## Polar anionic metabolites in white adipose tissue of sedentary adult male F344 rats

These samples are white adipose tissue from 6-month-old male Fischer 344 rats kept sedentary as controls in an 8-week endurance treadmill training study. Control rats were placed on a treadmill set to 0 m/min for 15 minutes a day, 5 days a week, so that their handling resembled that of the exercised group. The ion-pair reversed-phase method, run in negative mode, detects charged polar compounds such as nucleotides, sugar phosphates, cofactors and small organic acids.

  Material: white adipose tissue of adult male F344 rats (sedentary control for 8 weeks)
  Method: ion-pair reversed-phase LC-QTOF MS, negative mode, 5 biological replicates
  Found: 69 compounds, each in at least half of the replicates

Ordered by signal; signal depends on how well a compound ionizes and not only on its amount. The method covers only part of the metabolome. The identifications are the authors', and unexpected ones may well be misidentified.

| Rank | Name |
| --- | --- |
| 1 | Glutathione |
| 2 | Glutathione disulfide |
| 3 | UDP-N-acetylglucosamine |
| 4 | NAD+ |
| 5 | AMP |
| 6 | UDP-glucose |
| 7 | Taurine |
| 8 | ADP |
| 9 | ATP |
| 10 | UMP |
| 11 | Glutamine |
| 12 | Hexose |
| 13 | NADP+ |
| 14 | Glucose |
| 15 | N-Acetylglucosamine 1-phosphate |
| 16 | Leucine or Isoleucine |
| 17 | Tryptophan |
| 18 | Hexose phosphate |
| 19 | Tyrosine |
| 20 | Glutamic acid |
| 21 | Valine |
| 22 | FAD |
| 23 | GMP |
| 24 | Leucine |
| 25 | UTP |
| 26 | UDP |
| 27 | Lactic acid |
| 28 | Inosine |
| 29 | CMP |
| 30 | UDP-glucuronic acid |
| 31 | Sedoheptulose 7-phosphate |
| 32 | NADH |
| 33 | Pentose phosphate |
| 34 | Xanthine |
| 35 | Alanine |
| 36 | Isoleucine |
| 37 | Threonine |
| 38 | IMP |
| 39 | Glycerol 3-phosphate |
| 40 | Methionine |
| 41 | Phenylalanine |
| 42 | Creatine |
| 43 | Pantothenic acid |
| 44 | Pyruvic acid |
| 45 | GDP |
| 46 | Aspartic acid |
| 47 | Fructose 6-phosphate |
| 48 | Asparagine |
| 49 | Citrulline |
| 50 | Proline |
| 51 | Acetyl-CoA |
| 52 | Adenosine |
| 53 | Citric acid or Isocitric acid |
| 54 | Histidine |
| 55 | Phosphocreatine |
| 56 | Ribose 5-phosphate |
| 57 | Ornithine |
| 58 | NADPH |
| 59 | Hypoxanthine |
| 60 | Succinic acid |
| 61 | Malic acid |
| 62 | Deoxyuridine |
| 63 | Gluconic acid |
| 64 | Phosphoserine |
| 65 | Fructose 1,6-bisphosphate |
| 66 | Arginine |
| 67 | 6-Phosphogluconic acid |
| 68 | Fumaric acid |
| 69 | 2-Phosphoglyceric acid or 3-Phosphoglyceric acid |

Reduced and oxidized glutathione are the strongest signals. Glutathione is readily oxidized after tissue collection, so their ratio should be read with care.